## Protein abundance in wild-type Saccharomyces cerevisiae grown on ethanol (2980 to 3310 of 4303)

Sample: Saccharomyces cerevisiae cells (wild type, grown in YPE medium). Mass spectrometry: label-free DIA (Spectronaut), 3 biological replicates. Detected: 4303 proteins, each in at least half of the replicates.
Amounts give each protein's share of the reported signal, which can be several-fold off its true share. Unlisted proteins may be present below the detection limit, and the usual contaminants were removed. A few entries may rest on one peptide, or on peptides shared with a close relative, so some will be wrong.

| gene | name | share (ppm) | seen in |
| --- | --- | --- | --- |
| SDS3 | Transcriptional regulatory protein SDS3 | 16 | 3/3 |
| OCA1 | Putative tyrosine-protein phosphatase OCA1 | 16 | 3/3 |
| TOR1 | Serine/threonine-protein kinase TOR1 | 16 | 3/3 |
| MKC7 | Aspartic proteinase MKC7 | 16 | 3/3 |
| ALG6 | Dolichyl pyrophosphate Man9GlcNAc2 alpha-1,3-glucosyltransferase | 16 | 3/3 |
| COG2 | Conserved oligomeric Golgi complex subunit 2 | 16 | 3/3 |
| SIC1 | Protein SIC1 | 16 | 3/3 |
| CWC15 | Pre-mRNA-splicing factor CWC15 | 15 | 3/3 |
| RSE1 | Pre-mRNA-splicing factor RSE1 | 15 | 3/3 |
| YGR283C | Putative methyltransferase YGR283C | 15 | 3/3 |
| MED4 | Mediator of RNA polymerase II transcription subunit 4 | 15 | 3/3 |
| USA1 | U1 SNP1-associating protein 1 | 15 | 3/3 |
| SLG1 | Protein SLG1 | 15 | 3/3 |
| ECM32 | Putative ATP-dependent RNA helicase ECM32 | 15 | 3/3 |
| SPT2 | Protein SPT2 | 15 | 3/3 |
| STE50 | Protein STE50 | 15 | 3/3 |
| GCR2 | Glycolytic genes transcriptional activator GCR2 | 15 | 3/3 |
| OCA2 | Tyrosine-protein phosphatase-like protein OCA2 | 15 | 3/3 |
| TRS130 | Trafficking protein particle complex II-specific subunit 130 | 15 | 3/3 |
| ACK1 | Activator of C kinase protein 1 | 15 | 3/3 |
| ELP6 | Elongator complex protein 6 | 15 | 3/3 |
| PRP18 | Pre-mRNA-splicing factor 18 | 15 | 3/3 |
| PFF1 | Vacuolar membrane protease | 15 | 3/3 |
| POP6 | Ribonucleases P/MRP protein subunit POP6 | 15 | 3/3 |
| RCY1 | Recyclin-1 | 15 | 3/3 |
| GLE1 | mRNA export factor GLE1 | 15 | 3/3 |
| DAS2 | Putative uridine kinase DAS2 | 15 | 3/3 |
| MMM1 | Maintenance of mitochondrial morphology protein 1 | 15 | 3/3 |
| SRN2 | Protein SRN2 | 15 | 3/3 |
| KXD1 | Biogenesis of lysosome-related organelles complex 1 subunit KXD1 | 15 | 3/3 |
| HXT8 | Hexose transporter HXT8 | 15 | 3/3 |
| GAA1 | GPI transamidase component GAA1 | 15 | 3/3 |
| SRC1 | Inner nuclear membrane protein SRC1 | 15 | 3/3 |
| PXL1 | Paxillin-like protein 1 | 15 | 3/3 |
| OCT1 | Mitochondrial intermediate peptidase | 15 | 3/3 |
| GRX4 | Monothiol glutaredoxin-4 | 15 | 3/3 |
| BDH2 | Probable diacetyl reductase [(R)-acetoin forming] 2 | 15 | 3/3 |
| DMA2 | E3 ubiquitin-protein ligase DMA2 | 15 | 3/3 |
| IES4 | Ino eighty subunit 4 | 15 | 3/3 |
| BNI1 | Protein BNI1 | 15 | 3/3 |
| TFB5 | General transcription and DNA repair factor IIH subunit TFB5 | 15 | 3/3 |
| TSC10 | 3-ketodihydrosphingosine reductase TSC10 | 15 | 3/3 |
| ENV9 | Probable oxidoreductase ENV9 | 15 | 3/3 |
| ALR1 | Magnesium transporter ALR1 | 15 | 3/3 |
| MRH4 | ATP-dependent RNA helicase MRH4, mitochondrial | 15 | 3/3 |
| BDP1 | Transcription factor TFIIIB component B'' | 15 | 3/3 |
| YJL218W | Putative acetyltransferase YJL218W | 15 | 3/3 |
| TRM9 | tRNA (carboxymethyluridine(34)-5-O)-methyltransferase | 15 | 3/3 |
| HYM1 | Protein HYM1 | 15 | 3/3 |
| LIP2 | Octanoyltransferase, mitochondrial | 15 | 3/3 |
| INM1 | Inositol monophosphatase 1 | 15 | 3/3 |
| AIM10 | Probable proline--tRNA ligase, mitochondrial | 15 | 3/3 |
| CMR1 | DNA damage-binding protein CMR1 | 15 | 3/3 |
| AIM39 | Altered inheritance of mitochondria protein 39, mitochondrial | 15 | 3/3 |
| YMR114C | Abasic site processing protein YMR114C | 15 | 3/3 |
| VMA22 | Vacuolar ATPase assembly protein VMA22 | 15 | 3/3 |
| COX16 | Cytochrome c oxidase assembly protein COX16, mitochondrial | 15 | 3/3 |
| BRR2 | Pre-mRNA-splicing helicase BRR2 | 15 | 3/3 |
| LOS1 | Exportin-T | 15 | 3/3 |
| PKH3 | Serine/threonine-protein kinase PKH3 | 15 | 3/3 |
| PDE2 | 3',5'-cyclic-nucleotide phosphodiesterase 2 | 15 | 3/3 |
| PCD1 | Peroxisomal coenzyme A diphosphatase 1, peroxisomal | 15 | 3/3 |
| TOR2 | Serine/threonine-protein kinase TOR2 | 15 | 3/3 |
| TFC1 | Transcription factor tau 95 kDa subunit | 15 | 3/3 |
| ENV7 | Serine/threonine-protein kinase ENV7 | 15 | 3/3 |
| ASG1 | Activator of stress genes 1 | 15 | 3/3 |
| TRM12 | tRNA wybutosine-synthesizing protein 2 | 15 | 3/3 |
| SWC7 | SWR1-complex protein 7 | 15 | 3/3 |
| ATP23 | Mitochondrial inner membrane protease ATP23 | 15 | 3/3 |
| SEC10 | Exocyst complex component SEC10 | 15 | 3/3 |
| VPH2 | Vacuolar ATPase assembly integral membrane protein VPH2 | 15 | 3/3 |
| BDF2 | Bromodomain-containing factor 2 | 15 | 3/3 |
| RIB2 | Bifunctional protein RIB2 | 15 | 3/3 |
| FRE5 | Ferric reductase transmembrane component 5 | 15 | 3/3 |
| ATG39 | Autophagy-related protein 39 | 15 | 3/3 |
| BOI1 | BEM1-interacting protein 1 | 15 | 3/3 |
| LEA1 | U2 small nuclear ribonucleoprotein A' | 15 | 3/3 |
| SIZ1 | E3 SUMO-protein ligase SIZ1 | 15 | 3/3 |
| DFR1 | Dihydrofolate reductase | 15 | 3/3 |
| RTT107 | Regulator of Ty1 transposition protein 107 | 15 | 3/3 |
| MVP1 | Sorting nexin MVP1 | 15 | 3/3 |
| YDR286C | Glutaredoxin-like protein YDR286C | 14 | 3/3 |
| PRP11 | Pre-mRNA-splicing factor PRP11 | 14 | 3/3 |
| ATG3 | Autophagy-related protein 3 | 14 | 3/3 |
| SCS7 | Ceramide very long chain fatty acid hydroxylase SCS7 | 14 | 3/3 |
| HMX1 | Heme-binding protein HMX1 | 14 | 3/3 |
| NAR1 | Cytosolic Fe-S cluster assembly factor NAR1 | 14 | 3/3 |
| TSR2 | Pre-rRNA-processing protein TSR2 | 14 | 3/3 |
| TFC3 | Transcription factor tau 138 kDa subunit | 14 | 3/3 |
| GPB1 | Guanine nucleotide-binding protein subunit beta 1 | 14 | 3/3 |
| QRI7 | tRNA N6-adenosine threonylcarbamoyltransferase, mitochondrial | 14 | 3/3 |
| OPY1 | Pleckstrin homology domain protein OPY1 | 14 | 3/3 |
| TFB1 | General transcription and DNA repair factor IIH subunit TFB1 | 14 | 3/3 |
| STE4 | Guanine nucleotide-binding protein subunit beta | 14 | 3/3 |
| SOG2 | Leucine-rich repeat-containing protein SOG2 | 14 | 3/3 |
| YOR1 | Oligomycin resistance ATP-dependent permease YOR1 | 14 | 3/3 |
| TLG2 | t-SNARE affecting a late Golgi compartment protein 2 | 14 | 3/3 |
| RKM3 | Ribosomal lysine N-methyltransferase 3 | 14 | 3/3 |
| TY1B-LR3 | Transposon Ty1-LR3 Gag-Pol polyprotein | 14 | 3/3 |
| YML082W | Putative cystathionine gamma-synthase YML082W | 14 | 3/3 |
| UMP1 | Proteasome maturation factor UMP1 | 14 | 3/3 |
| KSS1 | Mitogen-activated protein kinase KSS1 | 14 | 3/3 |
| FMS1 | Polyamine oxidase FMS1 | 14 | 3/3 |
| YDR461C-A | Uncharacterized protein YDR461C-A | 14 | 3/3 |
| GID7 | GID complex subunit 7 | 14 | 3/3 |
| MNN1 | Alpha-1,3-mannosyltransferase MNN1 | 14 | 3/3 |
| MSO1 | Protein MSO1 | 14 | 3/3 |
| POP1 | Ribonucleases P/MRP protein subunit POP1 | 14 | 3/3 |
| COG3 | Conserved oligomeric Golgi complex subunit 3 | 14 | 3/3 |
| APM1 | AP-1 complex subunit mu-1-I | 14 | 3/3 |
| UFE1 | Syntaxin UFE1 | 14 | 3/3 |
| YMR310C | Putative methyltransferase YMR310C | 14 | 3/3 |
| TMA23 | Protein TMA23 | 14 | 3/3 |
| LUC7 | Protein LUC7 | 14 | 3/3 |
| CST6 | ATF/CREB activator 2 | 14 | 3/3 |
| REX4 | RNA exonuclease 4 | 14 | 3/3 |
| GRX8 | Glutaredoxin-8 | 14 | 3/3 |
| HTL1 | High temperature lethal protein 1 | 14 | 3/3 |
| RPO41 | DNA-directed RNA polymerase, mitochondrial | 14 | 3/3 |
| BXI1 | Bax inhibitor 1 | 14 | 3/3 |
| VPS52 | Vacuolar protein sorting-associated protein 52 | 14 | 3/3 |
| TCM62 | Mitochondrial chaperone TCM62 | 14 | 3/3 |
| FAD1 | Flavin adenine dinucleotide synthase | 14 | 3/3 |
| SEC5 | Exocyst complex component SEC5 | 14 | 3/3 |
| RIO1 | Serine/threonine-protein kinase RIO1 | 14 | 3/3 |
| FYV8 | Protein FYV8 | 14 | 3/3 |
| PRP8 | Pre-mRNA-splicing factor 8 | 14 | 3/3 |
| OCA4 | Protein OCA4 | 14 | 3/3 |
| BUD13 | Pre-mRNA-splicing factor CWC26 | 14 | 3/3 |
| TYW3 | tRNA wybutosine-synthesizing protein 3 | 14 | 3/3 |
| STE12 | Protein STE12 | 14 | 3/3 |
| SKT5 | Chitin synthase regulator SKT5 | 14 | 3/3 |
| SPC25 | Kinetochore protein SPC25 | 14 | 3/3 |
| YBR225W | Uncharacterized protein YBR225W | 14 | 3/3 |
| YTA6 | Probable 26S proteasome subunit YTA6 | 14 | 3/3 |
| SYN8 | Syntaxin-8 | 14 | 3/3 |
| MMS21 | E3 SUMO-protein ligase MMS21 | 14 | 3/3 |
| LST8 | Target of rapamycin complex subunit LST8 | 14 | 3/3 |
| SKG3 | Protein SKG3 | 14 | 3/3 |
| CAB5 | Dephospho-CoA kinase CAB5 | 14 | 3/3 |
| MAD2 | Mitotic spindle checkpoint component MAD2 | 14 | 3/3 |
| PNT1 | Pentamidine resistance factor, mitochondrial | 13 | 3/3 |
| TFC7 | Transcription factor tau 55 kDa subunit | 13 | 3/3 |
| GPI14 | GPI mannosyltransferase 1 | 13 | 3/3 |
| LRO1 | Phospholipid:diacylglycerol acyltransferase | 13 | 3/3 |
| TAZ1 | Tafazzin | 13 | 3/3 |
| ICP55 | Intermediate cleaving peptidase 55 | 13 | 3/3 |
| TGL4 | Triacylglycerol lipase 4 | 13 | 3/3 |
| PHR1 | Deoxyribodipyrimidine photo-lyase, mitochondrial | 13 | 3/3 |
| NMD2 | Nonsense-mediated mRNA decay protein 2 | 13 | 3/3 |
| RAD53 | Serine/threonine-protein kinase RAD53 | 13 | 3/3 |
| YOS9 | Protein OS-9 homolog | 13 | 3/3 |
| YCS4 | Condensin complex subunit 1 | 13 | 3/3 |
| HRD1 | ERAD-associated E3 ubiquitin-protein ligase HRD1 | 13 | 3/3 |
| DOA4 | Ubiquitin carboxyl-terminal hydrolase 4 | 13 | 3/3 |
| KSH1 | Protein Kish | 13 | 3/3 |
| RAM1 | Protein farnesyltransferase subunit beta | 13 | 3/3 |
| FKH1 | Fork head protein homolog 1 | 13 | 3/3 |
| RRD1 | Serine/threonine-protein phosphatase 2A activator 1 | 13 | 3/3 |
| ZRG17 | Protein ZRG17 | 13 | 3/3 |
| STE2 | Pheromone alpha factor receptor | 13 | 3/3 |
| FMP23 | Protein FMP23, mitochondrial | 13 | 3/3 |
| ORC1 | Origin recognition complex subunit 1 | 13 | 3/3 |
| RTC5 | Restriction of telomere capping protein 5 | 13 | 3/3 |
| YAE1 | Protein YAE1 | 13 | 3/3 |
| SRY1 | L-threo-3-hydroxyaspartate ammonia-lyase | 13 | 3/3 |
| PET54 | Protein PET54 | 13 | 3/3 |
| CSE2 | Mediator of RNA polymerase II transcription subunit 9 | 13 | 3/3 |
| SPE2 | S-adenosylmethionine decarboxylase proenzyme | 13 | 3/3 |
| PPH3 | Serine/threonine-protein phosphatase 4 catalytic subunit | 13 | 3/3 |
| PEF1 | Peflin | 13 | 3/3 |
| CTK2 | CTD kinase subunit beta | 13 | 3/3 |
| BUL1 | Ubiquitin ligase-binding protein BUL1 | 13 | 3/3 |
| YLR407W | Uncharacterized protein YLR407W | 13 | 3/3 |
| EAF6 | Chromatin modification-related protein EAF6 | 13 | 3/3 |
| SNN1 | Biogenesis of lysosome-related organelles complex 1 subunit SNN1 | 13 | 3/3 |
| CAF120 | CCR4-NOT transcriptional complex subunit CAF120 | 13 | 3/3 |
| RIM20 | pH-response regulator protein palA/RIM20 | 13 | 3/3 |
| TAF2 | Transcription initiation factor TFIID subunit 2 | 13 | 3/3 |
| COG6 | Conserved oligomeric Golgi complex subunit 6 | 13 | 3/3 |
| YOL107W | Transmembrane protein 115 homolog | 13 | 3/3 |
| FMN1 | Riboflavin kinase | 13 | 3/3 |
| YTP1 | Protein YTP1 | 13 | 3/3 |
| NNK1 | Nitrogen network kinase 1 | 13 | 3/3 |
| PFS2 | Polyadenylation factor subunit 2 | 13 | 3/3 |
| SRB6 | Mediator of RNA polymerase II transcription subunit 22 | 13 | 3/3 |
| RER2 | Dehydrodolichyl diphosphate synthase complex subunit RER2 | 13 | 3/3 |
| UBC9 | SUMO-conjugating enzyme UBC9 | 13 | 3/3 |
| YGR237C | Uncharacterized protein YGR237C | 13 | 3/3 |
| RRT14 | Regulator of rDNA transcription protein 14 | 13 | 3/3 |
| MNL1 | ER degradation-enhancing alpha-mannosidase-like protein 1 | 13 | 3/3 |
| GPI11 | Glycosylphosphatidylinositol anchor biosynthesis protein 11 | 13 | 3/3 |
| SLS1 | Sigma-like sequence protein 1, mitochondrial | 13 | 3/3 |
| MHT1 | Homocysteine S-methyltransferase 1 | 13 | 3/3 |
| OST6 | Dolichyl-diphosphooligosaccharide--protein glycosyltransferase subunit OST6 | 13 | 3/3 |
| OCA6 | Putative tyrosine-protein phosphatase OCA6 | 13 | 3/3 |
| FRQ1 | Calcium-binding protein NCS-1 | 13 | 3/3 |
| MTR3 | Exosome complex component MTR3 | 13 | 3/3 |
| VHR1 | Transcription factor VHR1 | 13 | 3/3 |
| PEX4 | Ubiquitin-conjugating enzyme E2-21 kDa | 13 | 3/3 |
| MPO1 | 2-hydroxy-palmitic acid dioxygenase MPO1 | 13 | 3/3 |
| FAL1 | ATP-dependent RNA helicase FAL1 | 13 | 3/3 |
| TCO89 | Target of rapamycin complex 1 subunit TCO89 | 13 | 3/3 |
| EDC1 | Enhancer of mRNA-decapping protein 1 | 13 | 3/3 |
| OM14 | Mitochondrial outer membrane protein OM14 | 13 | 3/3 |
| VPS9 | Vacuolar protein sorting-associated protein 9 | 13 | 3/3 |
| YGL159W | Uncharacterized protein YGL159W | 13 | 3/3 |
| AIF1 | Apoptosis-inducing factor 1 | 13 | 3/3 |
| TRS120 | Trafficking protein particle complex II-specific subunit 120 | 13 | 3/3 |
| COA4 | Cytochrome oxidase assembly factor 4 | 13 | 3/3 |
| SYG1 | Protein SYG1 | 13 | 3/3 |
| YSY6 | Protein YSY6 | 13 | 3/3 |
| MRF1 | Peptide chain release factor 1, mitochondrial | 13 | 3/3 |
| FUN14 | Protein FUN14 | 13 | 3/3 |
| PRP2 | Pre-mRNA-splicing factor ATP-dependent RNA helicase-like protein PRP2 | 13 | 3/3 |
| PEP3 | Vacuolar membrane protein PEP3 | 13 | 3/3 |
| PUN1 | Protein PUN1 | 13 | 3/3 |
| PBN1 | Protein PBN1 | 13 | 3/3 |
| ALG13 | UDP-N-acetylglucosamine transferase subunit ALG13 | 12 | 3/3 |
| RNH70 | RNA exonuclease 1 | 12 | 3/3 |
| SUS1 | SAGA complex subunit SUS1 | 12 | 3/3 |
| NPP1 | Ectonucleotide pyrophosphatase/phosphodiesterase 1 | 12 | 3/3 |
| AIM32 | Altered inheritance of mitochondria protein 32 | 12 | 3/3 |
| PHO2 | Regulatory protein PHO2 | 12 | 3/3 |
| EMA19 | Efficient mitochondria targeting-associated protein 19 | 12 | 3/3 |
| BCH2 | Protein BCH2 | 12 | 3/3 |
| SEC15 | Exocyst complex component SEC15 | 12 | 3/3 |
| SAC7 | GTPase-activating protein SAC7 | 12 | 3/3 |
| AIR2 | Protein AIR2 | 12 | 3/3 |
| NBL1 | N-terminal-borealin-like protein | 12 | 3/3 |
| SNF12 | Transcription regulatory protein SNF12 | 12 | 3/3 |
| CAK1 | Serine/threonine-protein kinase CAK1 | 12 | 3/3 |
| PPH22 | Serine/threonine-protein phosphatase PP2A-2 catalytic subunit | 12 | 3/3 |
| PCF11 | Protein PCF11 | 12 | 3/3 |
| BOL1 | BolA-like protein 1 | 12 | 3/3 |
| YBP2 | YAP1-binding protein 2 | 12 | 3/3 |
| KAP122 | Importin beta-like protein KAP122 | 12 | 3/3 |
| SIP5 | Protein SIP5 | 12 | 3/3 |
| FYV6 | Protein FYV6 | 12 | 3/3 |
| YPL109C | ABC1 family protein YPL109C, mitochondrial | 12 | 3/3 |
| RHO4 | GTP-binding protein RHO4 | 12 | 3/3 |
| NNF1 | Kinetochore-associated protein NNF1 | 12 | 3/3 |
| TY2B-F/TY2B-GR2 | Transposon Ty2-F Gag-Pol polyprotein | 12 | 3/3 |
| YSP3 | Subtilisin-like protease 3 | 12 | 3/3 |
| YOR238W | Uncharacterized protein YOR238W | 12 | 3/3 |
| ISY1 | Pre-mRNA-splicing factor ISY1 | 12 | 3/3 |
| POL3 | DNA polymerase delta catalytic subunit | 12 | 3/3 |
| CSN12 | Cop9 signalosome complex subunit 12 | 12 | 3/3 |
| YDR115W | Large ribosomal subunit protein bL34m | 12 | 3/3 |
| ATG32 | Autophagy-related protein 32 | 12 | 3/3 |
| YTH1 | mRNA 3'-end-processing protein YTH1 | 12 | 3/3 |
| YJR107C-A | Uncharacterized protein YJR107C-A | 12 | 3/3 |
| STP22 | Suppressor protein STP22 of temperature-sensitive alpha-factor receptor and arginine permease | 12 | 3/3 |
| JLP2 | Protein JLP2 | 12 | 3/3 |
| URH1 | Uridine nucleosidase | 12 | 3/3 |
| SEA4 | SEH-associated protein 4 | 12 | 3/3 |
| ERV15 | ER-derived vesicles protein ERV15 | 12 | 3/3 |
| ARG82 | Inositol polyphosphate multikinase | 12 | 3/3 |
| VID22 | Vacuolar import and degradation protein 22 | 12 | 3/3 |
| DBF20 | Serine/threonine-protein kinase DBF20 | 12 | 3/3 |
| THI20 | Hydroxymethylpyrimidine/phosphomethylpyrimidine kinase THI20 | 12 | 3/3 |
| TAP42 | Type 2A phosphatase-associated protein 42 | 12 | 3/3 |
| LCB5 | Sphingoid long chain base kinase 5 | 12 | 3/3 |
| COS2/COS3/COS4/… | Protein COS2 | 12 | 3/3 |
| YLR352W | F-box protein YLR352W | 12 | 3/3 |
| RBA50 | RNA polymerase II-associated protein RBA50 | 12 | 3/3 |
| MPC3 | Mitochondrial pyruvate carrier 3 | 12 | 3/3 |
| YMR124W | Uncharacterized protein YMR124W | 12 | 3/3 |
| SSL1 | General transcription and DNA repair factor IIH subunit SSL1 | 12 | 3/3 |
| SLU7 | Pre-mRNA-splicing factor SLU7 | 12 | 3/3 |
| RXT3 | Transcriptional regulatory protein RXT3 | 12 | 3/3 |
| OAZ1 | Ornithine decarboxylase antizyme | 12 | 3/3 |
| SIR4 | Regulatory protein SIR4 | 12 | 3/3 |
| PRP4 | U4/U6 small nuclear ribonucleoprotein PRP4 | 12 | 3/3 |
| UTP30 | Ribosome biogenesis protein UTP30 | 12 | 3/3 |
| RPL14B | Large ribosomal subunit protein eL14B | 12 | 3/3 |
| YER034W | Uncharacterized protein YER034W | 12 | 3/3 |
| ESL2 | EST/SMG-like protein 2 | 12 | 3/3 |
| PEX8 | Peroxisomal biogenesis factor 8 | 12 | 3/3 |
| EPT1 | Choline/ethanolaminephosphotransferase 1 | 12 | 3/3 |
| CUS1 | Cold sensitive U2 snRNA suppressor 1 | 12 | 3/3 |
| PPM2 | tRNA wybutosine-synthesizing protein 4 | 12 | 3/3 |
| CUE3 | RQC trigger complex subunit CUE3 | 12 | 3/3 |
| CTK3 | CTD kinase subunit gamma | 12 | 3/3 |
| CAF130 | Protein CAF130 | 12 | 3/3 |
| AAC3 | ADP,ATP carrier protein 3 | 11 | 2/3 |
| SPO73 | Sporulation-specific protein 73 | 11 | 3/3 |
| NBP35 | Cytosolic Fe-S cluster assembly factor NBP35 | 11 | 3/3 |
| MGR2 | Protein MGR2 | 11 | 3/3 |
| MRS4 | Mitochondrial RNA-splicing protein MRS4 | 11 | 3/3 |
| FMT1 | Methionyl-tRNA formyltransferase, mitochondrial | 11 | 3/3 |
| MRX10 | MIOREX complex component 10 | 11 | 3/3 |
| PRR1 | Serine/threonine-protein kinase PRR1 | 11 | 3/3 |
| YBR126W-A | Uncharacterized protein YBR126W-A | 11 | 2/3 |
| RTT109 | Histone acetyltransferase RTT109 | 11 | 3/3 |
| YNL050C | Uncharacterized protein YNL050C | 11 | 3/3 |
| INA17 | Inner membrane assembly complex subunit 17 | 11 | 3/3 |
| GAL83 | SNF1 protein kinase subunit beta-3 | 11 | 3/3 |
| PEX1 | Peroxisomal ATPase PEX1 | 11 | 3/3 |
| MAK31 | N-alpha-acetyltransferase 38, NatC auxiliary subunit | 11 | 3/3 |
| YIF1 | Protein transport protein YIF1 | 11 | 3/3 |
| SPL2 | Putative cyclin-dependent kinase inhibitor SPL2 | 11 | 3/3 |
| HST2 | NAD-dependent protein deacetylase HST2 | 11 | 3/3 |
| SPC19 | DASH complex subunit SPC19 | 11 | 3/3 |
| TAF1 | Transcription initiation factor TFIID subunit 1 | 11 | 3/3 |
| PSY2 | Serine/threonine-protein phosphatase 4 regulatory subunit 3 | 11 | 3/3 |
| BUD2 | Inhibitory regulator protein BUD2/CLA2 | 11 | 3/3 |
| LDH1 | Lipid droplet hydrolase 1 | 11 | 3/3 |
| MSL1 | U2 small nuclear ribonucleoprotein B'' | 11 | 3/3 |
| PRP42 | U1 small nuclear ribonucleoprotein component PRP42 | 11 | 3/3 |
| APM4 | AP-2 complex subunit mu | 11 | 3/3 |
| HPC2 | Histone promoter control protein 2 | 11 | 3/3 |
| MSK1 | Lysine--tRNA ligase, mitochondrial | 11 | 3/3 |
| CAC2 | Chromatin assembly factor 1 subunit B | 11 | 3/3 |
| HAP2 | Transcriptional activator HAP2 | 11 | 3/3 |
| RKM5 | Ribosomal lysine N-methyltransferase 5 | 11 | 3/3 |
| STE7 | Serine/threonine-protein kinase STE7 | 11 | 3/3 |
| MKK2 | MAP kinase kinase MKK2/SSP33 | 11 | 3/3 |
| SKG1 | Suppressor of lethality of KEX2 GAS1 double null mutant protein 1 | 11 | 3/3 |
| ULP1 | Ubiquitin-like-specific protease 1 | 11 | 3/3 |
| MCP1 | Mitochondrial adapter protein MCP1 | 11 | 3/3 |
| MNT3 | Alpha-1,3-mannosyltransferase MNT3 | 11 | 3/3 |
| DML1 | Protein DML1 | 11 | 3/3 |
| VRG4 | GDP-mannose transporter 1 | 11 | 3/3 |
| MLH1 | DNA mismatch repair protein MLH1 | 11 | 3/3 |
| SQS1 | Protein SQS1 | 11 | 3/3 |
| MSB1 | Morphogenesis-related protein MSB1 | 11 | 3/3 |
| ATG13 | Autophagy-related protein 13 | 11 | 3/3 |
| BRE2 | COMPASS component BRE2 | 11 | 3/3 |
| MDL1 | ATP-dependent permease MDL1, mitochondrial | 11 | 3/3 |
| HSH49 | Protein HSH49 | 11 | 3/3 |